VSIG4, V-set and immunoglobulin domain-containing protein 4, Homo sapiens

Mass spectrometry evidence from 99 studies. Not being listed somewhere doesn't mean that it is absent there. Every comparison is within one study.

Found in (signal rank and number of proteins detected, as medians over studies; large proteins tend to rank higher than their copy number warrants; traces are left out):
- amniotic fluid — rank 160 of 1700 (2 studies, 140 to 180)
- bronchoalveolar lavage fluid — rank 330 of 1800 (5 studies, 300 to 1100)
- urine — rank 380 of 1700 (6 studies, 240 to 560)
- mural thrombus — rank 490 of 1700 (1 study)
- cerebrospinal fluid — rank 370 of 870 (19 studies, middle half 330 to 530)
- surgical drain fluid — rank 630 of 1700 (1 study)
- iPSC-derived macrophages — rank 1400 of 7200 (2 studies, 890 to 1900)
- macrophages — rank 1100 of 3900 (1 study)
- blood plasma — rank 530 of 820 (2 studies, 370 to 690)
- dermal interstitial fluid — rank 710 of 1300 (1 study)
- bile — rank 900 of 2000 (2 studies, 850 to 960)
- iPSC-derived microglia — rank 1100 of 3100 (3 studies, 450 to 1600)
- drain fluid — rank 870 of 1500 (1 study)
- microglia — rank 2100 of 7200 (1 study)
- synovial membrane — rank 2100 of 7000 (1 study)
- monocyte-derived macrophages — rank 1600 of 4000 (2 studies, 1400 to 1800)
- lymph node perfusate — rank 990 of 1500 (1 study)
- visceral adipose tissue — rank 1300 of 2500 (1 study)
- aortic valve — rank 1700 of 3800 (1 study)
- meninges — rank 1600 of 3100 (1 study)
- infrarenal aorta — rank 1400 of 2300 (1 study)
- mitral valve — rank 1800 of 3000 (1 study)
- breast — rank 2800 of 7300 (1 study)
- sonicate fluid — rank 1800 of 2700 (1 study)
- vertebra — rank 2600 of 5700 (1 study)
- skull — rank 2400 of 4200 (2 studies, 1700 to 3100)
- pelvis — rank 2800 of 5400 (1 study)
- femoral artery — rank 2300 of 3600 (1 study)
- adrenal gland — rank 3100 of 6300 (3 studies, 2200 to 4200)
- myocardium — rank 3100 of 6000 (1 study)
- heart — rank 2600 of 4400 (1 study)
- thoracic aorta — rank 3500 of 6800 (1 study)
- lung — rank 4400 of 9800 (2 studies, 3500 to 5300)
- craniopharyngioma — rank 3300 of 5300 (1 study)
- pleura — rank 3700 of 5500 (1 study)
- Kasumi-1 cells — rank 3900 of 5900 (1 study)
- pancreatic tumor — rank 4700 of 8200 (2 studies, 3900 to 5600)
- kidney — rank 4300 of 6400 (1 study)
- exocrine pancreas — rank 4400 of 6700 (1 study)
- ovarian tumor — rank 5100 of 8900 (1 study)

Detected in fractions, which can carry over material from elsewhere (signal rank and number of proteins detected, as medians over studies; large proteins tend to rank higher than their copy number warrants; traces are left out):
- amniotic fluid, depleted of abundant proteins (Homo sapiens with Human cytomegalovirus) — rank 240 of 960 (1 study)
- ascites, extracellular vesicles — rank 410 of 2400 (2 studies, 230 to 580)
- bronchoalveolar lavage fluid, depleted of abundant proteins — rank 320 of 1200 (2 studies, 150 to 500)
- blood serum, depleted of abundant proteins — rank 340 of 1200 (1 study)
- blood plasma, depleted of abundant proteins — rank 590 of 2200 (3 studies, 280 to 740)

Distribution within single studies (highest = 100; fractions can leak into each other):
- Kupffer cells 100

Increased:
- high-abundance-protein-depleted serum from adult humans; COVID-19 patients vs healthy controls: 1.5x (n=7)
- engineered cardiac microtissues from human embryonic stem cell-derived cardiomyocytes and fibroblasts; hESC-macrophage engraftment vs no macrophages, day 3: quantified only in Macrophage day 3 (n=7)
- primary human monocyte-derived macrophages differentiated in vitro from blood CD14+ monocytes; M2a (M-CSF, then IL-4 and IL-13) vs M1 (GM-CSF, then LPS and IFN-γ): quantified only in M2a (n=4)
- primary human monocyte-derived macrophages differentiated in vitro from blood CD14+ monocytes; M2c (M-CSF, then IL-10) vs M1 (GM-CSF, then LPS and IFN-γ): quantified only in M2c (n=4)
- urine of adult people; CKD stage 5 vs healthy controls: 3.2x (n=6)
- urine of adult people; CKD stage 5 vs CKD stage 1: 7.8x (n=9)
- urine of people in living kidney transplantation; recipients 4 weeks after transplantation vs donors before transplantation: 6.6x (n=23)
- urine of people in living kidney transplantation; recipients 1 year after transplantation vs donors before transplantation: 3.1x (n=4)

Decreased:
- adrenal gland tissue from children; adrenocortical tumour vs normal adrenal tissue: 1.7x (n=32)
- albumin-depleted amniotic fluid from pregnant women; about 31-33 weeks vs about 20 weeks of gestation: 1.6x (n=7)
- albumin-depleted amniotic fluid from pregnant women; about 31-33 weeks vs about 26 weeks of gestation: 1.3x (n=7)
- extracellular vesicles isolated from human amniotic fluid; term vs second trimester gestation: 3.6x (n=6)
- serum from human adults depleted of abundant proteins; 4 months after COVID-19 vs acute phase: 2.2x (n=16)
- surgically resected breast tissue from patients with triple-negative breast cancer; triple-negative breast tumor vs matched adjacent non-tumor tissue: 5.8x (n=9)
- cerebrospinal fluid from human patients; subarachnoid hemorrhage vs control: 1.7x (n=4)
- extracellular vesicles isolated from the interstitium of human colon tissue; colon tumour vs non-tumour mucosa: 3.1x (n=10)
- left ventricular myocardium of adult women; non-peripartum cardiomyopathy vs healthy donors: 2.6x (n=4)
- human iPSC-derived macrophages (KOLF2 line) differentiated in culture; LPS (6 h) vs unstimulated: 1.5x (n=3)
- human iPSC-derived microglia from healthy control lines; LPS (100 ng/ml, 24 h) vs untreated: 4x (n=2, technical repeats)
- liver tissue from patients with hepatocellular carcinoma; hepatocellular carcinoma tumor vs adjacent non-tumor tissue: 2.1x (n=124)
- liver tissue of hepatocellular carcinoma patients; hepatocellular carcinoma tumor vs matched adjacent non-tumor tissue: 2.7x (n=8)
- early-stage non-small cell lung cancer tumours; large cell neuroendocrine carcinoma vs adenocarcinoma: 1.4x (n=10)
- human macrophages cultured on type I collagen; M2a vs M1 polarization, both in 2D culture: 9.6x (n=2)
- human macrophages cultured on type I collagen; M2a vs M1 polarization, both in 3D collagen gel: 6.2x (n=2)
- surface proteins of human monocyte-derived macrophages differentiated in culture from CD14+ blood monocytes; interferon gamma (M1 polarisation) vs M-CSF-only control: 2.2x (n=2)
- sonicate fluid from arthroplasty components removed at revision surgery from people; periprosthetic joint infection vs non-infectious arthroplasty failure: 1.9x (n=24)
- postoperative abdominal drain fluid from patients after pancreatic surgery; postoperative leakage vs no leakage, day 1 after surgery: 1.9x (n=14)

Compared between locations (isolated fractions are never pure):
- Homo sapiens cerebrospinal fluid; extracellular vesicles vs input CSF: 2.2x lower (n=2, technical repeats)

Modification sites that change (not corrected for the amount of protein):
- S72 and/or S73 phosphorylation (Q9Y279): human PANC-1 pancreatic carcinoma cells; vvDD-IL2 vaccinia virus infection vs mock: 1.4x lower (n=4)